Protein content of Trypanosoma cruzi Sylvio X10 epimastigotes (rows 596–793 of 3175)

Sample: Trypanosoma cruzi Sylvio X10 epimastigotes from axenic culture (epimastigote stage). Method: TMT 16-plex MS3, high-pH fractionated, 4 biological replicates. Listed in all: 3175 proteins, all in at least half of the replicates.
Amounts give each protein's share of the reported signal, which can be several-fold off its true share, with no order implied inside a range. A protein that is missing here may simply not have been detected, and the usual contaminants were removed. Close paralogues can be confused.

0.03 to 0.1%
Phosphodiesterase (A0A6B7FNM3); MORN repeat-containing protein 1 (C3747_104g109); 40S ribosomal protein S14 (C3747_104g663c); 40S ribosomal protein S26 (C3747_10g952c); Paralyzed flagella protein 16 (C3747_133g46); Putative heat shock protein DNAJ (C3747_137g102); Putative arginine N-methyltransferase (C3747_13g41); Putative cytochrome c oxidase VIII (COX VIII) (C3747_141g14); Elongation factor 1-alpha (C3747_144g140); Putative 60S ribosomal protein L13a (C3747_146g13); Vacuolar import/degradation Vid27 C-terminal domain-containing protein (C3747_15g225); Putative guide RNA associated protein, GAP1 (C3747_184g52); Putative Ras-related protein Rab4 (C3747_1g173); Radial spoke head protein 9 homolog (C3747_1g471); ADP-ribosylation factor (C3747_1g70); Putative 60S ribosomal subunit protein L31 (C3747_1g707); hydroxymethylglutaryl-CoA lyase (C3747_25g80); Putative heat shock protein DNAJ (C3747_271g49); Phosphoglycerate kinase (C3747_28g349); Putative Ran-binding protein 1 (C3747_318g17).
Putative 60S ribosomal protein (C3747_344g27); Putative prefoldin subunit (C3747_36g159); mRNA (guanine-N(7))-methyltransferase (C3747_43g94); Putative cytoplasmic translation machinery associated protein (C3747_44g21); Uncharacterized protein (C3747_49g156); non-specific serine/threonine protein kinase (C3747_49g168); Glucosidase 2 subunit beta (C3747_4g682); Proteasome regulatory non-ATPase subunit (C3747_55g148); Putative ribonuclease mar1 (C3747_59g212); Superoxide dismutase (C3747_68g74); Putative cytochrome c (C3747_6g2159c); Putative N-acetylglucosamine-6-phosphate deacetylase-like protein (C3747_7g193); Putative plectin (C4B63_102g38); Uncharacterized protein (C4B63_104g102); Metal-dependent protein hydrolase (C4B63_122g4); HEAT repeat-containing protein 1 (C4B63_123g35); Putative peptidase (C4B63_127g35); glutamine synthetase (C4B63_143g20); Chaperonin HSP60, mitochondrial (C4B63_148g25); Putative zinc finger protein 2 (C4B63_148g35).
19S proteasome regulatory subunit (C4B63_14g170); Uncharacterized protein (C4B63_14g184); Putative retrotransposon hot spot (RHS) protein (C4B63_151g48); AAA+ ATPase domain-containing protein (C4B63_157g33); Pyridoxal phosphate homeostasis protein (C4B63_16g163); PTBP1-like RNA recognition motif 2 domain-containing protein (C4B63_17g64); Putative RNA-binding protein (C4B63_18g278); Electron transfer flavoprotein subunit beta (C4B63_19g141); Nuclear pore complex protein 158 (C4B63_19g195); Protein G4 (C4B63_19g723c); Putative kinetoplast DNA-associated protein (C4B63_208g37); Uncharacterized protein (C4B63_20g349); RRM domain-containing protein (C4B63_23g29); Uncharacterized protein (C4B63_253g14); Putative Macro domain containing protein (C4B63_25g240); Phosphodiesterase (C4B63_26g201); Trans-sialidase (C4B63_26g280); Kinesin-like protein (C4B63_28g91); EF-hand domain-containing protein (C4B63_2g437); Putative Cytoplasmic dynein 2 heavy chain (DYNC2H1) (C4B63_2g455).
Putative RNA-binding protein (C4B63_2g50); Eukaryotic translation initiation factor 4E-1 (C4B63_2g551); Proteasome subunit beta (C4B63_2g692); Putative chaperone DNAJ protein (C4B63_2g795); Putative mercaptopyruvate sulfurtransferase (C4B63_30g290); Putative ribose-phosphate pyrophosphokinase (C4B63_31g109); Putative vesicle-associated membrane protein (C4B63_31g54); Inositol phosphosphingolipids phospholipase C (C4B63_31g74); Putative multidrug resistance protein E (C4B63_328g10); Calpain-like cysteine peptidase (C4B63_32g46); Putative cell cycle sequence binding phosphoprotein (RBP33) (C4B63_338g16); Nucleosome assembly protein (C4B63_351g6); Putative ribosomal P protein AGP2beta-1 (C4B63_354g9); Adenylosuccinate lyase (C4B63_38g168); Putative choline/carnitine O-acyltransferase (C4B63_38g295); Putative eukaryotic translation initiation factor 5 (C4B63_47g55); Putative cysteine peptidase (C4B63_480g12); Putative mitochondrial RNA binding complex 1 subunit (C4B63_48g160); Intraflagellar transport protein-like protein (C4B63_49g64); Histone chaperone RTT106/FACT complex subunit SPT16-like middle domain-containing protein (C4B63_4g116).
Putative glycogen synthase kinase 3 (C4B63_4g350); RING-type domain-containing protein (C4B63_4g533); Uncharacterized protein (C4B63_4g98); Multifunctional fusion protein (C4B63_52g143); Putative immunodominant antigen (C4B63_52g40); Flagellar Member 3 (C4B63_55g179); C2HC/C3H-type domain-containing protein (C4B63_56g88); Flagellar Member 1 (C4B63_57g120); rRNA 2'-O-methyltransferase fibrillarin (C4B63_57g88); Putative R27-2 protein (C4B63_58g145); Putative haloacid dehalogenase-like hydrolase (C4B63_6g146); inorganic diphosphatase (C4B63_70g77); Tripartite attachment complex protein 102 (C4B63_76g58); Nucleoplasmin-like domain-containing protein (C4B63_78g25); NAD(P)-binding domain-containing protein (C4B63_78g33); Putative proteasome regulatory non-ATPase subunit (C4B63_78g44); Temperature dependent protein affecting M2 dsRNA replication (C4B63_79g39); Uncharacterized protein (C4B63_7g145); Signal recognition particle subunit SRP68 (C4B63_7g234); PPM-type phosphatase domain-containing protein (C4B63_7g59).
Twinfilin (C4B63_7g81); Glucokinase (C4B63_81g59); J domain-containing protein (C4B63_8g471); Putative trans-sialidase, Group II (C4B63_91g81); Nucleoside-diphosphate kinase (C4B63_95g12); Thioredoxin domain-containing protein (C4B63_9g220); Putative RNA-binding protein (C4B63_9g235); Uncharacterized protein (C4B63_9g521); Major vault protein (ECC02_001838); AMP-dependent synthetase/ligase domain-containing protein (ECC02_006646); Glutamate dehydrogenase (ECC02_008895); Cullin 2, putative (MOQ_001404); Prohibitin (MOQ_003803); Large ribosomal subunit protein eL28 (O00822); p23B protein (p23B); Putative Ras-related protein Rab5A (Rab5); Calcium-transporting ATPase (sca1); Electron transfer flavoprotein-ubiquinone oxidoreductase (Tc00.1047053506401.220); Peptidyl-prolyl cis-trans isomerase (Tc00.1047053506413.80); Centrin, putative (Tc00.1047053506559.380).
Uncharacterized protein (Tc00.1047053506753.180); AAA ATPase, putative (Tc00.1047053506755.160); Cytochrome c oxidase copper chaperone, putative (Tc00.1047053508153.994); ADP-ribosylation factor, putative (Tc00.1047053508197.20); Intraflagellar transport protein B2 (Tc00.1047053508409.40); Protein kinase A catalytic subunit isoform 1, putative (Tc00.1047053508461.310); 40S ribosomal protein S12 (Tc00.1047053508551.20); Arginine N-methyltransferase, putative (Tc00.1047053508593.110); Ribonuclease L inhibitor, putative (Tc00.1047053508637.150); Probable imidazolonepropionase (Tc00.1047053508741.140); Metaxin glutathione S-transferase domain-containing protein (Tc00.1047053508785.10); Calmodulin, putative (Tc00.1047053509353.60); G-actin binding protein, putative (Tc00.1047053509799.30); Mitochondrial ATP-dependent zinc metallopeptidase, putative (Tc00.1047053510105.210); Uncharacterized protein (Tc00.1047053510329.190); Nascent polypeptide associated complex subunit, putative (Tc00.1047053510579.70); 60S ribosomal protein L26, putative (Tc00.1047053510761.14); RNA ligase (ATP) (Tc00.1047053511585.20); Succinate dehydrogenase [ubiquinone] flavoprotein subunit, mitochondrial (Tc00.1047053511909.40); TC3_47I12.8 (TC3_47I12.8).
Transmembrane protein (TCDM_00045); Pentacotripeptide-repeat region of PRORP domain-containing protein (TCDM_00206); Sarcoplasmic reticulum glycoprotein (TCDM_00515); AB hydrolase-1 domain-containing protein (TCDM_00679); Sister chromatid cohesion protein (TCDM_00682); Uncharacterized protein (TCDM_01302); Asparagine synthetase a (TCDM_01307); UDP-N-acetylglucosamine diphosphorylase (TCDM_01555); Calmodulin (TCDM_02086); Kinesin (TCDM_02122); Chaperonin HSP60/CNP60 (TCDM_02151); Phosphomannomutase-like protein (TCDM_02490); Histone H1 (TCDM_02978); DNA topoisomerase 2 (TCDM_03128); non-specific serine/threonine protein kinase (TCDM_03208); Xaa-Pro dipeptidase (TCDM_03358); L-2-hydroxyglutarate dehydrogenase, mitochondrial (TCDM_03536); Flagellum attachment zone protein 3 (TCDM_03809); DUF1479 domain protein (TCDM_04049); Squalene monooxygenase (TCDM_04105).
2-oxoisovalerate dehydrogenase subunit alpha (TCDM_04186); Uncharacterized protein (TCDM_04378); Exportin 1 (TCDM_04429); Serine-threonine kinase receptor-associated protein (TCDM_04541); Dynein heavy chain (TCDM_04579); Carbonic anhydrase-like protein (TCDM_04595); VWFA domain-containing protein (TCDM_05909); Kinetoplast DNA-associated protein (TCDM_06077); Fatty acyl CoA synthetase 2 (TCDM_06206); Fatty acyl CoA synthetase 2 (TCDM_06209); UDP-glucose:glycoprotein glucosyltransferase (TCDM_06519); Rab GDP dissociation inhibitor (TCDM_06527); Fe2OG dioxygenase domain-containing protein (TCDM_06638); RRM domain-containing protein (TCDM_06646); GMP synthase (glutamine-hydrolyzing) (TCDM_06857); Mucin-associated surface protein (MASP) (TCDM_07382); Uncharacterized protein (TCDM_07535); glycine--tRNA ligase (TCDM_07596); EF-hand domain-containing family member C2 (TCDM_07645); SURF1-like protein (TCDM_07735).
Isovaleryl-coA dehydrogenase (TCDM_08009); Acetylornithine deacetylase (TCDM_08179); ER membrane protein complex subunit 2 (TCDM_08220); Microtubule-associated protein (TCDM_09288); Trichohyalin (TCDM_09575); Fe2OG dioxygenase domain-containing protein (TCDM_09818); Mitochondrial RNA binding protein (TCDM_10151); Uncharacterized protein (TCDM_10416); 3,2-trans-enoyl-CoA isomerase (TCDM_10529); Proteasome 26S non-ATPase subunit 9 (TCDM_11146); N-acetyltransferase domain-containing protein (TCDM_12557); Anamorsin C-terminal domain-containing protein (TCDM_14134); Uncharacterized protein (TCDM_14364); Bromo domain-containing protein (TCDM_14496).

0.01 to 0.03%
Putative TPR-repeat-containing chaperone protein DNAJ (C3747_73g169); RNA helicase (C4B63_16g95); Tubulin-specific chaperone A (Tc00.1047053508707.224); Retrotransposon hot spot (RHS) protein (TCDM_00103).